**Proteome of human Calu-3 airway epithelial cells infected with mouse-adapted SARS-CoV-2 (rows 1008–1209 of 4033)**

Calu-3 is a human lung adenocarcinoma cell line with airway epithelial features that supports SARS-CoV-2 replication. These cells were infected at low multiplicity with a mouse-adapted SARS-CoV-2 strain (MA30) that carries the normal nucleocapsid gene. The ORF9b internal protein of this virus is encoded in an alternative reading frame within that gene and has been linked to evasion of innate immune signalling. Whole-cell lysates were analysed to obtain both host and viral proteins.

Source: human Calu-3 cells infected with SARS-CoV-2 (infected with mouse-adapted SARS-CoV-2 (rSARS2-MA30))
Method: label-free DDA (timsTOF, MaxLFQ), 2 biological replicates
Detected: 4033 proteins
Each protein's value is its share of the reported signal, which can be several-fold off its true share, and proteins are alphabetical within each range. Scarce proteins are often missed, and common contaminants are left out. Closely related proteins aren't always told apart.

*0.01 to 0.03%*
ABCE1 (ATP-binding cassette sub-family E member 1) [P61221]
ACIN1 (Apoptotic chromatin condensation inducer in the nucleus) [Q9UKV3]
ACO2 (Aconitate hydratase, mitochondrial) [Q99798]
ACOT9 (Acyl-coenzyme A thioesterase 9, mitochondrial) [Q9Y305]
ACTL6A (Actin-like protein 6A) [O96019]
ADAM9 (Disintegrin and metalloproteinase domain-containing protein 9) [Q13443]
ADSS2 (Adenylosuccinate synthetase isozyme 2) [P30520]
AGPS (Alkyldihydroxyacetonephosphate synthase, peroxisomal) [O00116]
AIMP1 (Aminoacyl tRNA synthase complex-interacting multifunctional protein 1) [Q12904]
AIP (AH receptor-interacting protein) [O00170]
AKR1B10 (Aldo-keto reductase family 1 member B10) [O60218]
ALDH18A1 (Delta-1-pyrroline-5-carboxylate synthase) [P54886]
ALYREF (THO complex subunit 4) [Q86V81]
AP3B1 (AP-3 complex subunit beta-1) [O00203]
ARFGEF1 (Brefeldin A-inhibited guanine nucleotide-exchange protein 1) [Q9Y6D6]
ARFIP1 (Arfaptin-1) [P53367]
ARHGAP18 (Rho GTPase-activating protein 18) [Q8N392]
ARL1 (ADP-ribosylation factor-like protein 1) [P40616]
ARPC1A (Actin-related protein 2/3 complex subunit 1A) [Q92747]
ATP5MK (ATP synthase F(0) complex subunit k, mitochondrial) [Q96IX5]
ATP6V1A (V-type proton ATPase catalytic subunit A) [P38606]
AUP1 (Lipid droplet-regulating VLDL assembly factor AUP1) [Q9Y679]
BID (BH3-interacting domain death agonist) [P55957]
BUB3 (Mitotic checkpoint protein BUB3) [O43684]
CAB39 (Calcium-binding protein 39) [Q9Y376]
CD46 (Membrane cofactor protein) [P15529]
CD63 (CD63 antigen) [P08962]
CD81 (CD81 antigen) [P60033]
CDIPT (CDP-diacylglycerol--inositol 3-phosphatidyltransferase) [O14735]
CERS2 (Ceramide synthase 2) [Q96G23]
CERT1 (Ceramide transfer protein) [Q9Y5P4]
COASY (Bifunctional coenzyme A synthase) [Q13057]
COPE (Coatomer subunit epsilon) [O14579]
COPZ1 (Coatomer subunit zeta-1) [P61923]
CPNE3 (Copine-3) [O75131]
CSNK1A1 (Casein kinase I isoform alpha) [P48729]
CSRP1 (Cysteine and glycine-rich protein 1) [P21291]
DAD1 (Dolichyl-diphosphooligosaccharide--protein glycosyltransferase subunit DAD1) [P61803]
DCUN1D1 (DCN1-like protein 1) [Q96GG9]
DLAT (Dihydrolipoyllysine-residue acetyltransferase component of pyruvate dehydrogenase complex, mitochondrial) [P10515]
DNAJA1 (DnaJ homolog subfamily A member 1) [P31689]
DNAJC13 (DnaJ homolog subfamily C member 13) [O75165]
DPY19L1 (Protein C-mannosyl-transferase DPY19L1) [Q2PZI1]
DPYSL3 (Dihydropyrimidinase-related protein 3) [Q14195]
DYNLRB1 (Dynein light chain roadblock-type 1) [Q9NP97]
EEF1E1 (Eukaryotic translation elongation factor 1 epsilon-1) [O43324]
EFTUD2 (116 kDa U5 small nuclear ribonucleoprotein component) [Q15029]
EIF2AK2 (Interferon-induced, double-stranded RNA-activated protein kinase) [P19525]
EIF2B4 (Translation initiation factor eIF2B subunit delta) [Q9UI10]
EIF3H (Eukaryotic translation initiation factor 3 subunit H) [O15372]
ELOB (Elongin-B) [Q15370]
ELOVL5 (Very long chain fatty acid elongase 5) [Q9NYP7]
EML2 (Echinoderm microtubule-associated protein-like 2) [O95834]
EML4 (Echinoderm microtubule-associated protein-like 4) [Q9HC35]
ENO2 (Gamma-enolase) [P09104]
ENOPH1 (Enolase-phosphatase E1) [Q9UHY7]
ERH (Enhancer of rudimentary homolog) [P84090]
FKBP2 (Peptidyl-prolyl cis-trans isomerase FKBP2) [P26885]
GALE (UDP-glucose 4-epimerase) [Q14376]
GALNT2 (Polypeptide N-acetylgalactosaminyltransferase 2) [Q10471]
GALNT4 (Polypeptide N-acetylgalactosaminyltransferase 4) [Q8N4A0]
GCA (Grancalcin) [P28676]
GET3 (ATPase GET3) [O43681]
GFM1 (Elongation factor G, mitochondrial) [Q96RP9]
GNAI2 (Guanine nucleotide-binding protein G(i) subunit alpha-2) [P04899]
GNAI3 (Guanine nucleotide-binding protein G(i) subunit alpha-3) [P08754]
GNG5B (Guanine nucleotide-binding protein G(I)/G(S)/G(O) subunit gamma-5B) [A0A804HLA8]
H6PD (GDH/6PGL endoplasmic bifunctional protein) [O95479]
HACD2 (Very-long-chain (3R)-3-hydroxyacyl-CoA dehydratase 2) [Q6Y1H2]
HDHD5 (Haloacid dehalogenase-like hydrolase domain-containing 5) [Q9BXW7]
HEXA (Beta-hexosaminidase subunit alpha) [P06865]
HID1 (Protein HID1) [Q8IV36]
HLA-A (HLA class I histocompatibility antigen, A alpha chain) [P04439]
HMOX2 (Heme oxygenase 2) [P30519]
HNRNPR (Heterogeneous nuclear ribonucleoprotein R) [O43390]
IDH3B (Isocitrate dehydrogenase [NAD] subunit beta, mitochondrial) [O43837]
IER3IP1 (Immediate early response 3-interacting protein 1) [Q9Y5U9]
IFI35 (Interferon-induced 35 kDa protein) [P80217]
IGF2BP2 (Insulin-like growth factor 2 mRNA-binding protein 2) [Q9Y6M1]
ILVBL (2-hydroxyacyl-CoA lyase 2) [A1L0T0]
IPO5 (Importin-5) [O00410]
IREB2 (Iron-responsive element-binding protein 2) [P48200]
ISYNA1 (Inositol-3-phosphate synthase 1) [Q9NPH2]
ITGB6 (Integrin beta-6) [P18564]
ITPR3 (Inositol 1,4,5-trisphosphate-gated calcium channel ITPR3) [Q14573]
KLC1 (Kinesin light chain 1) [Q07866]
KPNA2 (Importin subunit alpha-1) [P52292]
KYAT3 (Kynurenine--oxoglutarate transaminase 3) [Q6YP21]
LAMP1 (Lysosome-associated membrane glycoprotein 1) [P11279]
LMNB2 (Lamin-B2) [Q03252]
LONP1 (Lon protease homolog, mitochondrial) [P36776]
LPP (Lipoma-preferred partner) [Q93052]
LRRC47 (Leucine-rich repeat-containing protein 47) [Q8N1G4]
LSM1 (U6 snRNA-associated Sm-like protein LSm1) [O15116]
LYPLA1 (Acyl-protein thioesterase 1) [O75608]
MACC1 (Metastasis-associated in colon cancer protein 1) [Q6ZN28]
MCM4 (DNA replication licensing factor MCM4) [P33991]
MCM6 (DNA replication licensing factor MCM6) [Q14566]
MESD (LRP chaperone MESD) [Q14696]
MISP (Mitotic interactor and substrate of PLK1) [Q8IVT2]
MOB4 (MOB-like protein phocein) [Q9Y3A3]
MPST (3-mercaptopyruvate sulfurtransferase) [P25325]
MRPL19 (Large ribosomal subunit protein bL19m) [P49406]
MVK (Mevalonate kinase) [Q03426]
MYDGF (Myeloid-derived growth factor) [Q969H8]
NAA15 (N-alpha-acetyltransferase 15, NatA auxiliary subunit) [Q9BXJ9]
NASP (Nuclear autoantigenic sperm protein) [P49321]
NDUFA13 (NADH dehydrogenase [ubiquinone] 1 alpha subcomplex subunit 13) [Q9P0J0]
NDUFA9 (NADH dehydrogenase [ubiquinone] 1 alpha subcomplex subunit 9, mitochondrial) [Q16795]
NIT2 (Omega-amidase NIT2) [Q9NQR4]
NNT (NAD(P) transhydrogenase, mitochondrial) [Q13423]
NOMO2 (BOS complex subunit NOMO2) [Q5JPE7]
NPC2 (NPC intracellular cholesterol transporter 2) [P61916]
NSUN2 (RNA cytosine C(5)-methyltransferase NSUN2) [Q08J23]
NUDT5 (ADP-sugar pyrophosphatase) [Q9UKK9]
OAT (Ornithine aminotransferase, mitochondrial) [P04181]
PABPC4 (Polyadenylate-binding protein 4) [Q13310]
PCYOX1 (Prenylcysteine oxidase 1) [Q9UHG3]
PDCD6 (Programmed cell death protein 6) [O75340]
PEF1 (Peflin) [Q9UBV8]
PFN2 (Profilin-2) [P35080]
PGAP3 (GPI-specific phospholipase A2-like PGAP3) [Q96FM1]
PGLS (6-phosphogluconolactonase) [O95336]
PGM2 (Phosphopentomutase) [Q96G03]
PGP (Glycerol-3-phosphate phosphatase) [A6NDG6]
PGRMC2 (Membrane-associated progesterone receptor component 2) [O15173]
PHPT1 (14 kDa phosphohistidine phosphatase) [Q9NRX4]
PIR (Pirin) [O00625]
PITPNB (Phosphatidylinositol transfer protein beta isoform) [P48739]
PKP2 (Plakophilin-2) [Q99959]
PPP1CB (Serine/threonine-protein phosphatase PP1-beta catalytic subunit) [P62140]
PRKACA (cAMP-dependent protein kinase catalytic subunit alpha) [P17612]
PRPS1 (Ribose-phosphate pyrophosphokinase 1) [P60891]
PSIP1 (PC4 and SFRS1-interacting protein) [O75475]
PSMC2 (26S proteasome regulatory subunit 7) [P35998]
PSMD5 (26S proteasome non-ATPase regulatory subunit 5) [Q16401]
PSME3 (Proteasome activator complex subunit 3) [P61289]
PTPA (Serine/threonine-protein phosphatase 2A activator) [Q15257]
PYCR1 (Pyrroline-5-carboxylate reductase 1, mitochondrial) [P32322]
PYCR2 (Pyrroline-5-carboxylate reductase 2) [Q96C36]
RAB5A (Ras-related protein Rab-5A) [P20339]
RAB6A (Ras-related protein Rab-6A) [P20340]
RBM14 (RNA-binding protein 14) [Q96PK6]
RBM39 (RNA-binding protein 39) [Q14498]
RBM4 (RNA-binding protein 4) [Q9BWF3]
RECQL (ATP-dependent DNA helicase Q1) [P46063]
RHPN2 (Rhophilin-2) [Q8IUC4]
RPA3 (Replication protein A 14 kDa subunit) [P35244]
RPS6KA1 (Ribosomal protein S6 kinase alpha-1) [Q15418]
RSU1 (Ras suppressor protein 1) [Q15404]
SAMM50 (Sorting and assembly machinery component 50 homolog) [Q9Y512]
SARG (Specifically androgen-regulated gene protein) [Q9BW04]
SARNP (SAP domain-containing ribonucleoprotein) [P82979]
SARS1 (Serine--tRNA ligase, cytoplasmic) [P49591]
SCRIB (Protein scribble homolog) [Q14160]
SDCBP (Syntenin-1) [O00560]
SEC11A (Signal peptidase complex catalytic subunit SEC11A) [P67812]
SEC23A (Protein transport protein Sec23A) [Q15436]
SEL1L (Protein sel-1 homolog 1) [Q9UBV2]
SEPTIN11 (Septin-11) [Q9NVA2]
SFN (14-3-3 protein sigma) [P31947]
SH3BGRL2 (SH3 domain-binding glutamic acid-rich-like protein 2) [Q9UJC5]
SH3GLB1 (Endophilin-B1) [Q9Y371]
SKIC8 (Superkiller complex protein 8) [Q9GZS3]
SLC25A4 (ADP/ATP translocase 1) [P12235]
SLC33A1 (Acetyl-coenzyme A transporter 1) [O00400]
SLC41A3 (Solute carrier family 41 member 3) [Q96GZ6]
SLC7A11 (Cystine/glutamate transporter) [Q9UPY5]
SNRPA1 (U2 small nuclear ribonucleoprotein A') [P09661]
SNU13 (NHP2-like protein 1) [P55769]
SRRM1 (Serine/arginine repetitive matrix protein 1) [Q8IYB3]
STAT3 (Signal transducer and activator of transcription 3) [P40763]
SUCLA2 (Succinate--CoA ligase [ADP-forming] subunit beta, mitochondrial) [Q9P2R7]
SUCLG2 (Succinate--CoA ligase [GDP-forming] subunit beta, mitochondrial) [Q96I99]
SUGT1 (Protein SGT1 homolog) [Q9Y2Z0]
TBRG4 (FAST kinase domain-containing protein 4) [Q969Z0]
TFG (Protein TFG) [Q92734]
TIPRL (TIP41-like protein) [O75663]
TKFC (Triokinase/FMN cyclase) [Q3LXA3]
TMEM33 (Transmembrane protein 33) [P57088]
TMX1 (Thioredoxin-related transmembrane protein 1) [Q9H3N1]
TMX2 (Thioredoxin-related transmembrane protein 2) [Q9Y320]
TNPO1 (Transportin-1) [Q92973]
TOP2B (DNA topoisomerase 2-beta) [Q02880]
TOR1AIP1 (Torsin-1A-interacting protein 1) [Q5JTV8]
TPM3 (Tropomyosin alpha-3 chain) [P06753]
TPP1 (Tripeptidyl-peptidase 1) [O14773]
TRMT112 (Multifunctional methyltransferase subunit TRM112-like protein) [Q9UI30]
TTLL12 (Tubulin--tyrosine ligase-like protein 12) [Q14166]
TXNDC17 (Thioredoxin domain-containing protein 17) [Q9BRA2]
UBA5 (Ubiquitin-like modifier-activating enzyme 5) [Q9GZZ9]
UBAP2L (Ubiquitin-associated protein 2-like) [Q14157]
UBQLN1 (Ubiquilin-1) [Q9UMX0]
UQCRQ (Cytochrome b-c1 complex subunit 8) [O14949]
USP9X (Ubiquitin carboxyl-terminal hydrolase 9X) [Q93008]
VPS13C (Intermembrane lipid transfer protein VPS13C) [Q709C8]
WDR82 (WD repeat-containing protein 82) [Q6UXN9]
XPNPEP1 (Xaa-Pro aminopeptidase 1) [Q9NQW7]
XPO7 (Exportin-7) [Q9UIA9]
YKT6 (Synaptobrevin homolog YKT6) [O15498]
YWHAG (14-3-3 protein gamma) [P61981]
ZYX (Zyxin) [Q15942]